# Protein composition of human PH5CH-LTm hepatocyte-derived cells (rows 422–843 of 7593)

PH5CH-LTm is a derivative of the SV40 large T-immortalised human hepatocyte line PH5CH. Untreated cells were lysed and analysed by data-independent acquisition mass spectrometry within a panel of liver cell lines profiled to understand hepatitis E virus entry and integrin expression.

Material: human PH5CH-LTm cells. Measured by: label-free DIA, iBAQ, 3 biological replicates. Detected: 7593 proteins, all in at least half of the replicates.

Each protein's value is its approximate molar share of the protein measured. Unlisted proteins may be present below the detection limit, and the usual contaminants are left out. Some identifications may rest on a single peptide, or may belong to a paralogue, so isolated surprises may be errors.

| Gene | Name | Amount (%) |
| --- | --- | --- |
| NME1 | Nucleoside diphosphate kinase A | 0.027 |
| PARP1 | Poly [ADP-ribose] polymerase 1 | 0.027 |
| ATP5PD | ATP synthase peripheral stalk subunit d, mitochondrial | 0.027 |
| DNAJB1 | DnaJ homolog subfamily B member 1 | 0.027 |
| APEX1 | DNA repair nuclease/redox regulator APEX1 | 0.027 |
| EIF2S2 | Eukaryotic translation initiation factor 2 subunit 2 | 0.027 |
| DDX17 | Probable ATP-dependent RNA helicase DDX17 | 0.027 |
| CNN2 | Calponin-2 | 0.027 |
| CDV3 | Protein CDV3 homolog | 0.026 |
| PSMA6 | Proteasome subunit alpha type-6 | 0.026 |
| NNMT | Nicotinamide N-methyltransferase | 0.026 |
| DAG1 | Dystroglycan 1 | 0.026 |
| KHSRP | Far upstream element-binding protein 2 | 0.026 |
| NASP | Nuclear autoantigenic sperm protein | 0.026 |
| COPZ1 | Coatomer subunit zeta-1 | 0.026 |
| SAR1A | Small COPII coat GTPase SAR1A | 0.026 |
| SKP1 | S-phase kinase-associated protein 1 | 0.026 |
| PSMC3 | 26S proteasome regulatory subunit 6A | 0.026 |
| AHSA1 | Activator of 90 kDa heat shock protein ATPase homolog 1 | 0.026 |
| CAPRIN1 | Caprin-1 | 0.026 |
| DEK | Protein DEK | 0.026 |
| EIF3B | Eukaryotic translation initiation factor 3 subunit B | 0.025 |
| UFM1 | Ubiquitin-fold modifier 1 | 0.025 |
| UBE2I | SUMO-conjugating enzyme UBC9 | 0.025 |
| DHX15 | ATP-dependent RNA helicase DHX15 | 0.025 |
| TFRC | Transferrin receptor protein 1 | 0.025 |
| MAGI3 | Membrane-associated guanylate kinase, WW and PDZ domain-containing protein 3 | 0.025 |
| ECHS1 | Enoyl-CoA hydratase, mitochondrial | 0.025 |
| UBE2D2 | Ubiquitin-conjugating enzyme E2 D2 | 0.025 |
| VCL | Vinculin | 0.025 |
| RCC1 | Regulator of chromosome condensation | 0.025 |
| UBE2M | NEDD8-conjugating enzyme Ubc12 | 0.025 |
| KHDRBS1 | KH domain-containing, RNA-binding, signal transduction-associated protein 1 | 0.024 |
| ANXA6 | Annexin A6 | 0.024 |
| VAPA | Vesicle-associated membrane protein-associated protein A | 0.024 |
| AK2 | Adenylate kinase 2, mitochondrial | 0.024 |
| HARS1 | Histidine--tRNA ligase, cytoplasmic | 0.024 |
| ATP5F1D | ATP synthase F(1) complex subunit delta, mitochondrial | 0.024 |
| PSMC2 | 26S proteasome regulatory subunit 7 | 0.024 |
| PSMB1 | Proteasome subunit beta type-1 | 0.024 |
| SSR1 | Translocon-associated protein subunit alpha | 0.024 |
| AHNAK | Neuroblast differentiation-associated protein AHNAK | 0.024 |
| SEC22B | Vesicle-trafficking protein SEC22b | 0.023 |
| FLNB | Filamin-B | 0.023 |
| ELOB | Elongin-B | 0.023 |
| RAB2A | Ras-related protein Rab-2A | 0.023 |
| PSMC1 | 26S proteasome regulatory subunit 4 | 0.023 |
| ACTR2 | Actin-related protein 2 | 0.023 |
| UGDH | UDP-glucose 6-dehydrogenase | 0.023 |
| SNRPA1 | U2 small nuclear ribonucleoprotein A' | 0.023 |
| DCTN2 | Dynactin subunit 2 | 0.023 |
| EFHD2 | EF-hand domain-containing protein D2 | 0.023 |
| CORO1C | Coronin-1C | 0.023 |
| TRA2B | Transformer-2 protein homolog beta | 0.023 |
| GLRX3 | Glutaredoxin-3 | 0.022 |
| ATP5MF | ATP synthase F(0) complex subunit f, mitochondrial | 0.022 |
| BSG | Basigin | 0.022 |
| BASP1 | Brain acid soluble protein 1 | 0.022 |
| RARS1 | Arginine--tRNA ligase, cytoplasmic | 0.022 |
| PRPF19 | Pre-mRNA-processing factor 19 | 0.022 |
| TPD52L2 | Tumor protein D54 | 0.022 |
| SOD2 | Superoxide dismutase [Mn], mitochondrial | 0.022 |
| SF3B2 | Splicing factor 3B subunit 2 | 0.022 |
| C1QBP | Complement component 1 Q subcomponent-binding protein, mitochondrial | 0.022 |
| CAPNS1 | Calpain small subunit 1 | 0.022 |
| MCM7 | DNA replication licensing factor MCM7 | 0.022 |
| EIF4G1 | Eukaryotic translation initiation factor 4 gamma 1 | 0.022 |
| COX7A2 | Cytochrome c oxidase subunit 7A2, mitochondrial | 0.022 |
| GLOD4 | Glyoxalase domain-containing protein 4 | 0.022 |
| PPP2CB | Serine/threonine-protein phosphatase 2A catalytic subunit beta isoform | 0.021 |
| U2AF2 | Splicing factor U2AF 65 kDa subunit | 0.021 |
| SNX3 | Sorting nexin-3 | 0.021 |
| PTMS | Parathymosin | 0.021 |
| SEPTIN11 | Septin-11 | 0.021 |
| RCN1 | Reticulocalbin-1 | 0.021 |
| FKBP3 | Peptidyl-prolyl cis-trans isomerase FKBP3 | 0.021 |
| LRPPRC | Leucine-rich PPR motif-containing protein, mitochondrial | 0.021 |
| PLIN3 | Perilipin-3 | 0.021 |
| HPRT1 | Hypoxanthine-guanine phosphoribosyltransferase | 0.021 |
| UBE2L3 | Ubiquitin-conjugating enzyme E2 L3 | 0.021 |
| EIF3F | Eukaryotic translation initiation factor 3 subunit F | 0.021 |
| RNH1 | Ribonuclease inhibitor | 0.021 |
| PSMB2 | Proteasome subunit beta type-2 | 0.021 |
| AGR2 | Anterior gradient protein 2 homolog | 0.021 |
| MCM3 | DNA replication licensing factor MCM3 | 0.021 |
| PSMB3 | Proteasome subunit beta type-3 | 0.02 |
| SRM | Spermidine synthase | 0.02 |
| RALY | RNA-binding protein Raly | 0.02 |
| SSR4 | Translocon-associated protein subunit delta | 0.02 |
| LSM6 | U6 snRNA-associated Sm-like protein LSm6 | 0.02 |
| SLIRP | SRA stem-loop-interacting RNA-binding protein, mitochondrial | 0.02 |
| DDOST | Dolichyl-diphosphooligosaccharide--protein glycosyltransferase 48 kDa subunit | 0.02 |
| PSME2 | Proteasome activator complex subunit 2 | 0.02 |
| ACP1 | Low molecular weight phosphotyrosine protein phosphatase | 0.02 |
| DBN1 | Drebrin | 0.02 |
| TRAP1 | Heat shock protein 75 kDa, mitochondrial | 0.02 |
| ACOT7 | Cytosolic acyl coenzyme A thioester hydrolase | 0.02 |
| BOLA2 | BolA-like protein 2 | 0.02 |
| PSMC6 | 26S proteasome regulatory subunit 10B | 0.02 |
| EIF4A2 | Eukaryotic initiation factor 4A-II | 0.02 |
| SRSF11 | Serine/arginine-rich splicing factor 11 | 0.02 |
| CDK1 | Cyclin-dependent kinase 1 | 0.02 |
| RANGAP1 | Ran GTPase-activating protein 1 | 0.02 |
| VAPB | Vesicle-associated membrane protein-associated protein B/C | 0.02 |
| DNAJC15 | DnaJ homolog subfamily C member 15 | 0.02 |
| SRP14 | Signal recognition particle 14 kDa protein | 0.02 |
| RTCB | RNA-splicing ligase RtcB homolog | 0.019 |
| MT-CO2 | Cytochrome c oxidase subunit 2 | 0.019 |
| CALD1 | Caldesmon | 0.019 |
| EIF3H | Eukaryotic translation initiation factor 3 subunit H | 0.019 |
| SERPINH1 | Serpin H1 | 0.019 |
| TMEM109 | Voltage-gated monoatomic cation channel TMEM109 | 0.019 |
| OLA1 | Obg-like ATPase 1 | 0.019 |
| EIF3E | Eukaryotic translation initiation factor 3 subunit E | 0.019 |
| SUMO1 | Small ubiquitin-related modifier 1 | 0.019 |
| GOT1 | Aspartate aminotransferase, cytoplasmic | 0.019 |
| ANXA11 | Annexin A11 | 0.019 |
| JPT2 | Jupiter microtubule associated homolog 2 | 0.019 |
| DPYSL2 | Dihydropyrimidinase-related protein 2 | 0.019 |
| FSCN1 | Fascin | 0.019 |
| SEPTIN9 | Septin-9 | 0.019 |
| GNG12 | Guanine nucleotide-binding protein G(I)/G(S)/G(O) subunit gamma-12 | 0.019 |
| NSFL1C | NSFL1 cofactor p47 | 0.019 |
| HADHB | Trifunctional enzyme subunit beta, mitochondrial | 0.019 |
| U2SURP | U2 snRNP-associated SURP motif-containing protein | 0.019 |
| AKR1A1 | Aldo-keto reductase family 1 member A1 | 0.019 |
| MAP4 | Microtubule-associated protein 4 | 0.019 |
| ARCN1 | Coatomer subunit delta | 0.018 |
| NUDT21 | Cleavage and polyadenylation specificity factor subunit 5 | 0.018 |
| COX6C | Cytochrome c oxidase subunit 6C | 0.018 |
| EHD1 | EH domain-containing protein 1 | 0.018 |
| SNRPB | Small nuclear ribonucleoprotein-associated proteins B and B' | 0.018 |
| ATP5F1C | ATP synthase F(1) complex subunit gamma, mitochondrial | 0.018 |
| MCM5 | DNA replication licensing factor MCM5 | 0.018 |
| PSMD2 | 26S proteasome non-ATPase regulatory subunit 2 | 0.018 |
| DNAJC9 | DnaJ homolog subfamily C member 9 | 0.018 |
| G6PD | Glucose-6-phosphate 1-dehydrogenase | 0.018 |
| PSMA2 | Proteasome subunit alpha type-2 | 0.018 |
| TXNDC12 | Thioredoxin domain-containing protein 12 | 0.018 |
| DBI | Acyl-CoA-binding protein | 0.018 |
| SRSF9 | Serine/arginine-rich splicing factor 9 | 0.018 |
| TOMM22 | Mitochondrial import receptor subunit TOM22 homolog | 0.018 |
| THBS1 | Thrombospondin-1 | 0.018 |
| CMPK1 | UMP-CMP kinase | 0.018 |
| PSMA3 | Proteasome subunit alpha type-3 | 0.018 |
| CDC42 | Cell division control protein 42 homolog | 0.018 |
| HLA-A | HLA class I histocompatibility antigen, A alpha chain | 0.018 |
| FH | Fumarate hydratase, mitochondrial | 0.018 |
| TGM2 | Protein-glutamine gamma-glutamyltransferase 2 | 0.018 |
| SF3B6 | Splicing factor 3B subunit 6 | 0.018 |
| TBCB | Tubulin-folding cofactor B | 0.018 |
| SF1 | Splicing factor 1 | 0.018 |
| LSM7 | U6 snRNA-associated Sm-like protein LSm7 | 0.018 |
| UBE2V2 | Ubiquitin-conjugating enzyme E2 variant 2 | 0.017 |
| UQCRC1 | Cytochrome b-c1 complex subunit 1, mitochondrial | 0.017 |
| RSU1 | Ras suppressor protein 1 | 0.017 |
| LAMP1 | Lysosome-associated membrane glycoprotein 1 | 0.017 |
| CBR1 | Carbonyl reductase [NADPH] 1 | 0.017 |
| UBL5 | Ubiquitin-like protein 5 | 0.017 |
| PRMT1 | Protein arginine N-methyltransferase 1 | 0.017 |
| SSB | Lupus La protein | 0.017 |
| TMX1 | Thioredoxin-related transmembrane protein 1 | 0.017 |
| LSM8 | U6 snRNA-associated Sm-like protein LSm8 | 0.017 |
| PSMC5 | 26S proteasome regulatory subunit 8 | 0.017 |
| PPP1CA | Serine/threonine-protein phosphatase PP1-alpha catalytic subunit | 0.017 |
| CAV1 | Caveolin-1 | 0.017 |
| EIF3I | Eukaryotic translation initiation factor 3 subunit I | 0.017 |
| EIF3J | Eukaryotic translation initiation factor 3 subunit J | 0.017 |
| TXNL1 | Thioredoxin-like protein 1 | 0.017 |
| PFKP | ATP-dependent 6-phosphofructokinase, platelet type | 0.017 |
| EIF3C | Eukaryotic translation initiation factor 3 subunit C | 0.017 |
| KARS1 | Lysine--tRNA ligase | 0.017 |
| CAVIN1 | Caveolae-associated protein 1 | 0.017 |
| PSMB7 | Proteasome subunit beta type-7 | 0.017 |
| CARHSP1 | Calcium-regulated heat-stable protein 1 | 0.017 |
| PIN1 | Peptidyl-prolyl cis-trans isomerase NIMA-interacting 1 | 0.017 |
| OAT | Ornithine aminotransferase, mitochondrial | 0.017 |
| SSRP1 | FACT complex subunit SSRP1 | 0.017 |
| SEPTIN7 | Septin-7 | 0.017 |
| HDGF | Hepatoma-derived growth factor | 0.017 |
| SLC7A5 | Large neutral amino acids transporter small subunit 1 | 0.017 |
| PSMB4 | Proteasome subunit beta type-4 | 0.017 |
| PRKDC | DNA-dependent protein kinase catalytic subunit | 0.017 |
| U2AF1 | Splicing factor U2AF 35 kDa subunit | 0.016 |
| GEMIN2 | Gem-associated protein 2 | 0.016 |
| CHMP4B | Charged multivesicular body protein 4b | 0.016 |
| IQGAP1 | Ras GTPase-activating-like protein IQGAP1 | 0.016 |
| ABCE1 | ATP-binding cassette sub-family E member 1 | 0.016 |
| ADRM1 | Proteasomal ubiquitin receptor ADRM1 | 0.016 |
| STOML2 | Stomatin-like protein 2, mitochondrial | 0.016 |
| G3BP2 | Ras GTPase-activating protein-binding protein 2 | 0.016 |
| VTA1 | Vacuolar protein sorting-associated protein VTA1 homolog | 0.016 |
| AIMP1 | Aminoacyl tRNA synthase complex-interacting multifunctional protein 1 | 0.016 |
| TMA7 | Translation machinery-associated protein 7 | 0.016 |
| SNU13 | NHP2-like protein 1 | 0.016 |
| PLEC | Plectin | 0.016 |
| MYH10 | Myosin-10 | 0.016 |
| SF3B3 | Splicing factor 3B subunit 3 | 0.016 |
| AIP | AH receptor-interacting protein | 0.016 |
| RNPS1 | RNA-binding protein with serine-rich domain 1 | 0.016 |
| STRAP | Serine-threonine kinase receptor-associated protein | 0.016 |
| SUGT1 | Protein SGT1 homolog | 0.016 |
| SPTBN1 | Spectrin beta chain, non-erythrocytic 1 | 0.016 |
| DAD1 | Dolichyl-diphosphooligosaccharide--protein glycosyltransferase subunit DAD1 | 0.016 |
| TLN1 | Talin-1 | 0.016 |
| ARF4 | ADP-ribosylation factor 4 | 0.016 |
| ITPA | Inosine triphosphate pyrophosphatase | 0.016 |
| CSRP1 | Cysteine and glycine-rich protein 1 | 0.016 |
| MAP1LC3A | Microtubule-associated protein 1 light chain 3 alpha | 0.016 |
| CHLSN | Protein cholesin | 0.016 |
| HNRNPR | Heterogeneous nuclear ribonucleoprotein R | 0.016 |
| SNRPA | U1 small nuclear ribonucleoprotein A | 0.016 |
| DDT | D-dopachrome decarboxylase | 0.015 |
| APMAP | Adipocyte plasma membrane-associated protein | 0.015 |
| PSMD13 | 26S proteasome non-ATPase regulatory subunit 13 | 0.015 |
| SDCBP | Syntenin-1 | 0.015 |
| PSMB5 | Proteasome subunit beta type-5 | 0.015 |
| EIF4E | Eukaryotic translation initiation factor 4E | 0.015 |
| GLUD1 | Glutamate dehydrogenase 1, mitochondrial | 0.015 |
| GARS1 | Glycine--tRNA ligase | 0.015 |
| PRDX4 | Peroxiredoxin-4 | 0.015 |
| DTYMK | Thymidylate kinase | 0.015 |
| RBM39 | RNA-binding protein 39 | 0.015 |
| SPTAN1 | Spectrin alpha chain, non-erythrocytic 1 | 0.015 |
| BCAP31 | B-cell receptor-associated protein 31 | 0.015 |
| HADHA | Trifunctional enzyme subunit alpha, mitochondrial | 0.015 |
| NUDC | Nuclear migration protein nudC | 0.015 |
| CCDC124 | Coiled-coil domain-containing protein 124 | 0.015 |
| PYGB | Glycogen phosphorylase, brain form | 0.015 |
| EIF5 | Eukaryotic translation initiation factor 5 | 0.015 |
| RBX1 | E3 ubiquitin-protein ligase RBX1 | 0.015 |
| CSTB | Cystatin-B | 0.015 |
| NANS | N-acetylneuraminate-9-phosphate synthase | 0.015 |
| ETF1 | Eukaryotic peptide chain release factor subunit 1 | 0.015 |
| SNX12 | Sorting nexin-12 | 0.015 |
| RSL1D1 | Ribosomal L1 domain-containing protein 1 | 0.015 |
| IMP4 | U3 small nucleolar ribonucleoprotein protein IMP4 | 0.015 |
| IMMT | MICOS complex subunit MIC60 | 0.015 |
| PABPN1 | Polyadenylate-binding protein 2 | 0.015 |
| UFD1 | Ubiquitin recognition factor in ER-associated degradation protein 1 | 0.014 |
| ARPC5 | Actin-related protein 2/3 complex subunit 5 | 0.014 |
| MCM4 | DNA replication licensing factor MCM4 | 0.014 |
| NDUFAF2 | NADH dehydrogenase [ubiquinone] 1 alpha subcomplex assembly factor 2 | 0.014 |
| CNDP2 | Cytosolic non-specific dipeptidase | 0.014 |
| ACAT1 | Acetyl-CoA acetyltransferase, mitochondrial | 0.014 |
| AARS1 | Alanine--tRNA ligase, cytoplasmic | 0.014 |
| BZW1 | eIF5-mimic protein 2 | 0.014 |
| CAND1 | Cullin-associated NEDD8-dissociated protein 1 | 0.014 |
| IGF2BP3 | Insulin-like growth factor 2 mRNA-binding protein 3 | 0.014 |
| MRPS34 | Small ribosomal subunit protein mS34 | 0.014 |
| PRKAR1A | cAMP-dependent protein kinase type I-alpha regulatory subunit | 0.014 |
| ADISSP | Adipose-secreted signaling protein | 0.014 |
| PSMC4 | 26S proteasome regulatory subunit 6B | 0.014 |
| SFXN1 | Sideroflexin-1 | 0.014 |
| ANXA3 | Annexin A3 | 0.014 |
| MCM6 | DNA replication licensing factor MCM6 | 0.014 |
| CDKN2A | Cyclin-dependent kinase inhibitor 2A | 0.014 |
| CPSF6 | Cleavage and polyadenylation specificity factor subunit 6 | 0.014 |
| PFDN2 | Prefoldin subunit 2 | 0.014 |
| EIF1AX | Eukaryotic translation initiation factor 1A, X-chromosomal | 0.014 |
| PSPH | Phosphoserine phosphatase | 0.014 |
| CHP1 | Calcineurin B homologous protein 1 | 0.014 |
| TRMT112 | Multifunctional methyltransferase subunit TRM112-like protein | 0.014 |
| HDLBP | Vigilin | 0.014 |
| ATP1B3 | Sodium/potassium-transporting ATPase subunit beta-3 | 0.014 |
| PCMT1 | Protein-L-isoaspartate(D-aspartate) O-methyltransferase | 0.014 |
| UBXN1 | UBX domain-containing protein 1 | 0.014 |
| ADH5 | Alcohol dehydrogenase class-3 | 0.014 |
| ANXA7 | Annexin A7 | 0.014 |
| OTUB1 | Ubiquitin thioesterase OTUB1 | 0.014 |
| COPS8 | COP9 signalosome complex subunit 8 | 0.014 |
| KIF5B | Kinesin-1 heavy chain | 0.014 |
| ACO1 | Cytoplasmic aconitate hydratase | 0.014 |
| H1-3 | Histone H1.3 | 0.014 |
| ADSS2 | Adenylosuccinate synthetase isozyme 2 | 0.014 |
| RFC4 | Replication factor C subunit 4 | 0.014 |
| CORO1B | Coronin-1B | 0.014 |
| TOMM34 | Mitochondrial import receptor subunit TOM34 | 0.014 |
| LAP3 | Cytosol aminopeptidase | 0.014 |
| AK1 | Adenylate kinase isoenzyme 1 | 0.014 |
| SRI | Sorcin | 0.014 |
| BZW2 | eIF5-mimic protein 1 | 0.014 |
| VARS1 | Valine--tRNA ligase | 0.013 |
| TOP1 | DNA topoisomerase 1 | 0.013 |
| EMD | Emerin | 0.013 |
| EEF1A2 | Elongation factor 1-alpha 2 | 0.013 |
| DRAP1 | Dr1-associated corepressor | 0.013 |
| NAA50 | N-alpha-acetyltransferase 50 | 0.013 |
| MCM2 | DNA replication licensing factor MCM2 | 0.013 |
| DLST | Dihydrolipoyllysine-residue succinyltransferase component of 2-oxoglutarate dehydrogenase complex, mitochondrial | 0.013 |
| USP5 | Ubiquitin carboxyl-terminal hydrolase 5 | 0.013 |
| SF3A3 | Splicing factor 3A subunit 3 | 0.013 |
| CBX5 | Chromobox protein homolog 5 | 0.013 |
| PSMD14 | 26S proteasome non-ATPase regulatory subunit 14 | 0.013 |
| PFDN1 | Prefoldin subunit 1 | 0.013 |
| NDUFA4 | Cytochrome c oxidase subunit NDUFA4 | 0.013 |
| TARDBP | TAR DNA-binding protein 43 | 0.013 |
| EDF1 | Endothelial differentiation-related factor 1 | 0.013 |
| PDCD6IP | Programmed cell death 6-interacting protein | 0.013 |
| RHEB | GTP-binding protein Rheb | 0.013 |
| HADH | Hydroxyacyl-coenzyme A dehydrogenase, mitochondrial | 0.013 |
| GET3 | ATPase GET3 | 0.013 |
| MAGOHB | Protein mago nashi homolog 2 | 0.013 |
| HAUS4 | HAUS augmin-like complex subunit 4 | 0.013 |
| DYNC1H1 | Cytoplasmic dynein 1 heavy chain 1 | 0.013 |
| TES | Testin | 0.013 |
| EIF3L | Eukaryotic translation initiation factor 3 subunit L | 0.013 |
| ABCB6 | ATP-binding cassette sub-family B member 6 | 0.013 |
| CLTB | Clathrin light chain B | 0.013 |
| PEA15 | Astrocytic phosphoprotein PEA-15 | 0.013 |
| CSNK2A1 | Casein kinase II subunit alpha | 0.013 |
| LRRC47 | Leucine-rich repeat-containing protein 47 | 0.013 |
| RTN4 | Reticulon-4 | 0.013 |
| SGTA | Small glutamine-rich tetratricopeptide repeat-containing protein alpha | 0.013 |
| ETFA | Electron transfer flavoprotein subunit alpha, mitochondrial | 0.013 |
| EIF2A | Eukaryotic translation initiation factor 2A | 0.013 |
| HNRNPA0 | Heterogeneous nuclear ribonucleoprotein A0 | 0.013 |
| LYPLA1 | Acyl-protein thioesterase 1 | 0.013 |
| KRAS | GTPase KRas | 0.013 |
| DARS1 | Aspartate--tRNA ligase, cytoplasmic | 0.013 |
| SCGB1A1 | Uteroglobin | 0.013 |
| DNM2 | Dynamin-2 | 0.013 |
| CNPY2 | Protein canopy homolog 2 | 0.013 |
| CHRAC1 | Chromatin accessibility complex protein 1 | 0.013 |
| POLR2K | DNA-directed RNA polymerases I, II, and III subunit RPABC4 | 0.013 |
| SF3B1 | Splicing factor 3B subunit 1 | 0.013 |
| ATP2A2 | Sarcoplasmic/endoplasmic reticulum calcium ATPase 2 | 0.013 |
| EWSR1 | RNA-binding protein EWS | 0.013 |
| DRG1 | Developmentally-regulated GTP-binding protein 1 | 0.013 |
| API5 | Apoptosis inhibitor 5 | 0.013 |
| GMPS | GMP synthase [glutamine-hydrolyzing] | 0.013 |
| ALDH7A1 | Alpha-aminoadipic semialdehyde dehydrogenase | 0.013 |
| PPIL1 | Peptidyl-prolyl cis-trans isomerase-like 1 | 0.012 |
| TFAM | Transcription factor A, mitochondrial | 0.012 |
| PPIF | Peptidyl-prolyl cis-trans isomerase F, mitochondrial | 0.012 |
| PRPS2 | Ribose-phosphate pyrophosphokinase 2 | 0.012 |
| GNB2 | Guanine nucleotide-binding protein G(I)/G(S)/G(T) subunit beta-2 | 0.012 |
| ICAM1 | Intercellular adhesion molecule 1 | 0.012 |
| PPM1G | Protein phosphatase 1G | 0.012 |
| SQOR | Sulfide:quinone oxidoreductase, mitochondrial | 0.012 |
| FKBP2 | Peptidyl-prolyl cis-trans isomerase FKBP2 | 0.012 |
| POLE3 | DNA polymerase epsilon subunit 3 | 0.012 |
| NHERF1 | Na(+)/H(+) exchange regulatory cofactor NHE-RF1 | 0.012 |
| DR1 | Protein Dr1 | 0.012 |
| ATP1B1 | Sodium/potassium-transporting ATPase subunit beta-1 | 0.012 |
| ZNF706 | Zinc finger protein 706 | 0.012 |
| CHCHD3 | MICOS complex subunit MIC19 | 0.012 |
| RAB5C | Ras-related protein Rab-5C | 0.012 |
| LGALS3 | Galectin-3 | 0.012 |
| SH3GL1 | Endophilin-A2 | 0.012 |
| TMOD3 | Tropomodulin-3 | 0.012 |
| DDB1 | DNA damage-binding protein 1 | 0.012 |
| RECQL | ATP-dependent DNA helicase Q1 | 0.012 |
| VPS26A | Vacuolar protein sorting-associated protein 26A | 0.012 |
| EPRS1 | Bifunctional glutamate/proline--tRNA ligase | 0.012 |
| HMGN3 | High mobility group nucleosome-binding domain-containing protein 3 | 0.012 |
| RAB10 | Ras-related protein Rab-10 | 0.012 |
| NCEH1 | Neutral cholesterol ester hydrolase 1 | 0.012 |
| ACAT2 | Acetyl-CoA acetyltransferase, cytosolic | 0.012 |
| NUDT5 | ADP-sugar pyrophosphatase | 0.012 |
| ATAD3A | ATPase family AAA domain-containing protein 3A | 0.012 |
| HNRNPUL2 | Heterogeneous nuclear ribonucleoprotein U-like protein 2 | 0.012 |
| DNAJC8 | DnaJ homolog subfamily C member 8 | 0.012 |
| SAP18 | Histone deacetylase complex subunit SAP18 | 0.012 |
| CTNNA1 | Catenin alpha-1 | 0.012 |
| PSMD4 | 26S proteasome non-ATPase regulatory subunit 4 | 0.012 |
| PSMD3 | 26S proteasome non-ATPase regulatory subunit 3 | 0.012 |
| SF3A1 | Splicing factor 3A subunit 1 | 0.012 |
| LMAN2 | Vesicular integral-membrane protein VIP36 | 0.012 |
| PAWR | PRKC apoptosis WT1 regulator protein | 0.011 |
| GRB2 | Growth factor receptor-bound protein 2 | 0.011 |
| DNMT1 | DNA (cytosine-5)-methyltransferase 1 | 0.011 |
| PAFAH1B3 | Platelet-activating factor acetylhydrolase IB subunit alpha1 | 0.011 |
| UBAP2L | Ubiquitin-associated protein 2-like | 0.011 |
| MARS1 | Methionine--tRNA ligase, cytoplasmic | 0.011 |
| CBFB | Core-binding factor subunit beta | 0.011 |
| IDH1 | Isocitrate dehydrogenase [NADP] cytoplasmic | 0.011 |
| CYB5R3 | NADH-cytochrome b5 reductase 3 | 0.011 |
| NOP2 | 28S rRNA (cytosine(4447)-C(5))-methyltransferase | 0.011 |
| GNPDA1 | Glucosamine-6-phosphate deaminase 1 | 0.011 |
| EHD4 | EH domain-containing protein 4 | 0.011 |
| UBE2K | Ubiquitin-conjugating enzyme E2 K | 0.011 |
| WDR77 | Methylosome protein WDR77 | 0.011 |
| STAU1 | Double-stranded RNA-binding protein Staufen homolog 1 | 0.011 |
| PQBP1 | Polyglutamine-binding protein 1 | 0.011 |
| NARS1 | Asparagine--tRNA ligase, cytoplasmic | 0.011 |
| DYNLL1 | Dynein light chain 1, cytoplasmic | 0.011 |
| RBM4B | RNA-binding protein 4B | 0.011 |
| UCK2 | Uridine-cytidine kinase 2 | 0.011 |
| TNPO1 | Transportin-1 | 0.011 |
| GART | Trifunctional purine biosynthetic protein adenosine-3 | 0.011 |
| DENR | Density-regulated protein | 0.011 |
| AIFM1 | Apoptosis-inducing factor 1, mitochondrial | 0.011 |
| VDAC3 | Non-selective voltage-gated ion channel VDAC3 | 0.011 |
| MRPS23 | Small ribosomal subunit protein mS23 | 0.011 |
| EIF3D | Eukaryotic translation initiation factor 3 subunit D | 0.011 |
| B2M | Beta-2-microglobulin | 0.011 |
| YTHDF3 | YTH domain-containing family protein 3 | 0.011 |
| GGCT | Gamma-glutamylcyclotransferase | 0.011 |
| RALB | Ras-related protein Ral-B | 0.011 |
| IPO5 | Importin-5 | 0.011 |
| MYG1 | MYG1 exonuclease | 0.011 |
| PAFAH1B2 | Platelet-activating factor acetylhydrolase IB subunit alpha2 | 0.011 |
| PGRMC1 | Membrane-associated progesterone receptor component 1 | 0.011 |
| NPEPPS | Puromycin-sensitive aminopeptidase | 0.011 |
| TTC1 | Tetratricopeptide repeat protein 1 | 0.011 |
| DPYSL3 | Dihydropyrimidinase-related protein 3 | 0.011 |
| PLOD2 | Procollagen-lysine,2-oxoglutarate 5-dioxygenase 2 | 0.011 |
| SUPT16H | FACT complex subunit SPT16 | 0.011 |
| EEF1E1 | Eukaryotic translation elongation factor 1 epsilon-1 | 0.011 |
| EIF3K | Eukaryotic translation initiation factor 3 subunit K | 0.011 |
| OCIAD1 | OCIA domain-containing protein 1 | 0.011 |
| CKAP4 | Cytoskeleton-associated protein 4 | 0.011 |
| RAB6A | Ras-related protein Rab-6A | 0.011 |
| PDHB | Pyruvate dehydrogenase E1 component subunit beta, mitochondrial | 0.011 |
| HP1BP3 | Heterochromatin protein 1-binding protein 3 | 0.011 |
| RCC2 | Protein RCC2 | 0.011 |
| BLVRA | Biliverdin reductase A | 0.011 |
| PCNP | PEST proteolytic signal-containing nuclear protein | 0.01 |
| COLGALT1 | Procollagen galactosyltransferase 1 | 0.01 |
| GNS | N-acetylglucosamine-6-sulfatase | 0.01 |
| RIDA | 2-iminobutanoate/2-iminopropanoate deaminase | 0.01 |